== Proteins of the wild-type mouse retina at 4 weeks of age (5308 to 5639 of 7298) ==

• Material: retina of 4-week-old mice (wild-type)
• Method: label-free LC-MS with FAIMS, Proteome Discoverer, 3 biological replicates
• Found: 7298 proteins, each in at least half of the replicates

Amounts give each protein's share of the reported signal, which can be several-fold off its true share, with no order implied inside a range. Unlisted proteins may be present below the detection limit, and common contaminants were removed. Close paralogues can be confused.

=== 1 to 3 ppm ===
• Aaas [P58742]
• Aasdhppt [Q9CQF6]
• Abhd13 [Q80UX8]
• Abhd17b [Q7M759]
• Acsl5 [Q8JZR0]
• Acvr1 [P37172]
• Adgra1 [Q8C4G9]
• Ahctf1 [Q8CJF7]
• Akr1b7 [P21300]
• Ankrd13c [Q3UX43]
• Ankrd27 [Q3UMR0]
• Ankrd52 [Q8BTI7]
• Antkmt [Q501J2]
• Aoc3 [O70423]
• Ap5b1 [Q3TAP4]
• Apba2 [P98084]
• Arf3 [P61205]
• Arl5b [Q9D4P0]
• Asb6 [Q91ZU1]
• Asphd2 [Q80VP9]
• Astn2 [Q80Z10]
• Atp6v0a2 [P15920]
• B9d2 [Q3UK10]
• Bcar3 [Q9QZK2]
• Bckdk [O55028]
• Bdh2 [Q8JZV9]
• Bfsp1 [A2AMT1]
• Bola2 [Q8BGS2]
• Brap [Q99MP8]
• Brd9 [Q3UQU0]
• C1qb [P14106]
• Cacna1f [Q9JIS7]
• Cacna1h [O88427]
• Cacng7 [P62956]
• Calcrl [Q9R1W5]
• Calu [O35887]
• Carnmt1 [Q80UY1]
• Cbln2 [Q8BGU2]
• Ccm2 [Q8K2Y9]
• Ccndbp1 [Q3TVC7]
• Cd2ap [Q9JLQ0]
• Cdk18 [Q04899]
• Cebpzos [Q8BTE5]
• Celsr2 [Q9R0M0]
• Cenpv [Q9CXS4]
• Cep41 [Q99NF3]
• Ces1d [Q8VCT4]
• Chrm3 [Q9ERZ3]
• Chrna4 [O70174]
• Chrnb3 [Q8BMN3]
• Clec2l [P0C7M9]
• Clta [O08585]
• Clu [Q06890]
• Coil [Q5SU73]
• Col2a1 [P28481]
• Coq5 [Q9CXI0]
• Coq6 [Q8R1S0]
• Crtac1 [Q8R555]
• Cry1 [P97784]
• Csgalnact2 [Q8C1F4]
• Cyhr1 [Q9QXA1]
• Dalrd3 [Q6PJN8]
• Dcp2 [Q9CYC6]
• Ddx59 [Q9DBN9]
• Dennd11 [Q3UHG7]
• Depdc5 [P61460]
• Deptor [Q570Y9]
• Dhcr24 [Q8VCH6]
• Dhfr [P00375]
• Dipk2a [Q3USZ8]
• Dis3l [Q8C0S1]
• Dlc1 [Q9R0Z9]
• Dlg5 [E9Q9R9]
• Dnajb14 [Q149L6]
• Dner [Q8JZM4]
• Dpm3 [Q9D1Q4]
• Drosha [Q5HZJ0]
• Dvl1 [P51141]
• Dxo [O70348]
• Efnb2 [P52800]
• Emc6 [Q9CQW0]
• Eml5 [Q8BQM8]
• Epdr1 [Q99M71]
• Epha2 [Q03145]
• Etv6 [P97360]
• Exosc5 [Q9CRA8]
• Extl3 [Q9WVL6]
• F8a1 [Q00558]
• Faap100 [A2ACJ2]
• Fads6 [Q80UG1]
• Fam117b [Q3U3E2]
• Fam118b [Q8C569]
• Fbxw11 [Q5SRY7]
• Fbxw5 [Q9QXW2]
• Fchsd2 [Q3USJ8]
• Fgd6 [Q69ZL1]
• Fhod1 [Q6P9Q4]
• Flywch1 [Q8CI03]
• Frk [Q922K9]
• Fuom [Q8R2K1]
• Gabpb2 [P81069]
• Gabrb3 [P63080]
• Gckr [Q91X44]
• Gnb4 [P29387]
• Gng2 [P63213]
• Golph3l [Q8R088]
• Gprc5b [Q923Z0]
• Grk5 [Q8VEB1]
• Gstcd [Q5RL51]
• H2bc21 [Q64524]
• Hacl1 [Q9QXE0]
• Helz [Q6DFV5]
• Hnrnpdl [Q9Z130]
• Homer1 [Q9Z2Y3]
• Hspb6 [Q5EBG6]
• Iah1 [Q9DB29]
• Ibtk [Q6ZPR6]
• Ift22 [Q9DAI2]
• Ift52 [Q62559]
• Ina [P46660]
• Insm1 [Q63ZV0]
• Irs1 [P35569]
• Itga2 [Q62469]
• Itm2b [O89051]
• Kank2 [Q8BX02]
• Katnip [Q8C753]
• Kbtbd3 [Q8BHI4]
• Kcnc2 [Q14B80]
• Kcnc3 [Q63959]
• Kcnj3 [P63250]
• Kcnj5 [P48545]
• Kcnk1 [O08581]
• Kctd21 [Q3URF8]
• Kctd3 [Q8BFX3]
• Kdelr2 [Q9CQM2]
• Klf12 [O35738]
• Klhdc8b [Q9D2D9]
• Kptn [Q8VCX6]
• Lamtor3 [O88653]
• Leprotl1 [Q9CQ74]
• Lgmn [O89017]
• Lin54 [Q571G4]
• Lpar1 [P61793]
• Lrch2 [Q3UMG5]
• Lrp1b [Q9JI18]
• Lrp4 [Q8VI56]
• Lrrc1 [Q80VQ1]
• Lrrtm1 [Q8K377]
• Lrrtm4 [Q80XG9]
• Lztr1 [Q9CQ33]
• Man2b2 [O54782]
• Map3k2 [Q61083]
• Map6d1 [Q14BB9]
• Mapk12 [O08911]
• Marchf1 [Q6NZQ8]
• Mau2 [Q9D2X5]
• Megf10 [Q6DIB5]
• Mocs2 [Q9Z223]
• Mon1a [Q6PDG8]
• Mpped2 [Q9CZJ0]
• Mrpl24 [Q9CQ06]
• Mrpl48 [Q8JZS9]
• Mrps26 [Q80ZS3]
• Mrps33 [Q9D2R8]
• Mtcl2 [E1U8D0]
• Mtmr10 [Q7TPM9]
• Myd88 [P22366]
• Myo10 [F8VQB6]
• Myo9b [Q9QY06]
• Mysm1 [Q69Z66]
• Nab1 [Q61122]
• Naprt [Q8CC86]
• Nck2 [O55033]
• Ndc1 [Q8VCB1]
• Ndn [P25233]
• Nectin2 [P32507]
• Nelfe [P19426]
• Nfat5 [Q9WV30]
• Nfib [P97863]
• Nfkb1 [P25799]
• Nhsl2 [B1AXH1]
• Nob1 [Q8BW10]
• Nop53 [Q8BK35]
• Nos1ap [Q9D3A8]
• Nr2f1 [Q60632]
• Nt5c [Q9JM14]
• Nup35 [Q8R4R6]
• Nup50 [Q9JIH2]
• Otud7a [Q8R554]
• Oxnad1 [Q8VE38]
• Pald1 [P70261]
• Papss2 [O88428]
• Parp4 [E9PYK3]
• Parp9 [Q8CAS9]
• Pbdc1 [Q9D0B6]
• Pdgfrb [P05622]
• Pef1 [Q8BFY6]
• Phax [Q9JJT9]
• Phc3 [Q8CHP6]
• Phf1 [Q9Z1B8]
• Phip [Q8VDD9]
• Phka1 [P18826]
• Pik3c2a [Q61194]
• Pip4p2 [Q9CZX7]
• Pir [Q9D711]
• Pla2g15 [Q8VEB4]
• Pla2g7 [Q60963]
• Plekhb2 [Q9QZC7]
• Pmvk [Q9D1G2]
• Pno1 [Q9CPS7]
• Pomgnt1 [Q91X88]
• Ppie [Q9QZH3]
• Ppip5k2 [Q6ZQB6]
• Prcd [Q00LT2]
• Prkcq [Q02111]
• Prmt9 [Q3U3W5]
• Prorsd1 [Q9D820]
• Proser1 [Q5PRE5]
• Prpf38a [Q4FK66]
• Prps2 [Q9CS42]
• Prrt3 [Q6PE13]
• Ptp4a2 [O70274]
• Ptprg [Q05909]
• Pus10 [Q9D3U0]
• Qki [Q9QYS9]
• Rad17 [Q6NXW6]
• Rap2b [P61226]
• Rere [Q80TZ9]
• Rexo2 [Q9D8S4]
• Rfc2 [Q9WUK4]
• Rmnd5a [Q80YQ8]
• Rnaseh2b [Q80ZV0]
• Rnf170 [Q8CBG9]
• Rnps1 [Q99M28]
• Rpp25l [Q99JH1]
• Rpp40 [Q8R1F9]
• Rundc3b [Q6PDC0]
• Ryr3 [A2AGL3]
• Sap30bp [Q02614]
• Scarb1 [Q61009]
• Scn1a [A2APX8]
• Sdc4 [O35988]
• Sdk1 [Q3UH53]
• Secisbp2l [Q6A098]
• Selenoi [Q80TA1]
• Selenos [Q9BCZ4]
• Senp6 [Q6P7W0]
• Serinc5 [Q8BHJ6]
• Serpina1e [Q00898]
• Sesn3 [Q9CYP7]
• Sestd1 [Q80UK0]
• Shfl [Q8CAK3]
• Shpk [Q9D5J6]
• Sil1 [Q9EPK6]
• Sipa1l1 [Q8C0T5]
• Sirt4 [Q8R216]
• Slc12a4 [Q9JIS8]
• Slc12a7 [Q9WVL3]
• Slc22a8 [O88909]
• Slc25a32 [Q8BMG8]
• Slc26a6 [Q8CIW6]
• Slc34a2 [Q9DBP0]
• Slc35a1 [Q61420]
• Slc43a2 [Q8CGA3]
• Slc6a5 [Q761V0]
• Slc7a6 [Q8BGK6]
• Slco1a4 [Q9EP96]
• Smim20 [D3Z7Q2]
• Smurf2 [A2A5Z6]
• Snupn [Q80W37]
• Snx29 [Q9D3S3]
• Sptlc2 [P97363]
• Srebf2 [Q3U1N2]
• Ssh3 [Q8K330]
• Stk11ip [Q3TAA7]
• Stx18 [Q8VDS8]
• Svil [Q8K4L3]
• Synj2bp [Q9D6K5]
• Syt15 [Q8C6N3]
• Tagln2 [Q9WVA4]
• Tbc1d1 [Q60949]
• Tbc1d32 [Q3URV1]
• Tctn2 [Q2MV57]
• Tctn3 [Q8R2Q6]
• Tenm2 [Q9WTS5]
• Tfdp1 [Q08639]
• Tgs1 [Q923W1]
• Tmed1 [Q3V009]
• Tmeff1 [Q6PFE7]
• Tmem101 [Q91VP7]
• Tmem115 [Q9WUH1]
• Tmem131 [O70472]
• Tmem161b [Q8C2L6]
• Tmem163 [Q8C996]
• Tmem167b [Q80X45]
• Tmem185a [A2AF53]
• Tmem192 [Q9CXT7]
• Tmem266 [Q8BZB3]
• Tmem63c [Q8CBX0]
• Tmem87b [Q8BKU8]
• Tmem9 [Q9CR23]
• Traf6 [P70196]
• Trim26 [Q99PN3]
• Trim65 [Q8BFW4]
• Trpc5 [Q9QX29]
• Ttll1 [Q91V51]
• Txndc12 [Q9CQU0]
• Txndc15 [Q6P6J9]
• Ubqln1 [Q8R317]
• Ubtd1 [Q91WB7]
• Usp12 [Q9D9M2]
• Usp13 [Q5BKP2]
• Utp6 [Q8VCY6]
• Vma22 [Q8VE99]
• Vti1a [O89116]
• Washc2 [Q6PGL7]
• Xkr4 [Q5GH67]
• Xpo6 [Q924Z6]
• Yif1a [Q91XB7]
• Yju2 [Q9D6J3]
• Ythdc1 [E9Q5K9]
• Zbtb24 [Q80X44]
• Zdhhc24 [Q6IR37]
• Zfp26 [P10076]
• Zfp3 [Q8BLB0]
• Znf148 [Q61624]
• Znf235 [Q61116]
• Znf330 [Q922H9]
• Znf48 [Q3US17]
• Znf579 [Q80VM4]
• Znf768 [Q8R0T2]
• Zwint [Q9CQU5]